**RtGEF – Rho-type guanine nucleotide exchange factor, isoform F, Drosophila melanogaster [A8DZ19]**

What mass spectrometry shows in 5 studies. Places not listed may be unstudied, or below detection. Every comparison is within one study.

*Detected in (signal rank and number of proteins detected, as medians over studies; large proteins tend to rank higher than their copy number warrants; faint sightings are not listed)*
S2R+ cells [rank 2400 of 4200 (1 study)]

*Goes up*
dissected guts of adult male Drosophila melanogaster; P. entomophila infection (6 h) vs uninfected: 2.3-fold (n=5)
dissected guts of adult male Drosophila melanogaster; P. entomophila infection (16 h) vs uninfected: 2.7-fold (n=5)
dissected guts of adult female Drosophila melanogaster; P. entomophila infection (16 h) vs uninfected: 2.3-fold (n=5)
indirect flight muscles of adult Drosophila melanogaster; salm knockdown vs wild type: 1.7-fold (n=2)

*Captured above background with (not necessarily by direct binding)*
anti-GFP pull-downs from Drosophila S2 cells vs anti-GFP pull-downs from Drosophila S2 cells expressing GFP; detour:GFP pull-down vs GFP alone: quantified only in detour:GFP (n=3)
anti-GFP pull-downs from salivary glands of third instar Drosophila melanogaster larvae; MIM-Emerald pull-down vs yw control pull-down: 4.7-fold (n=4)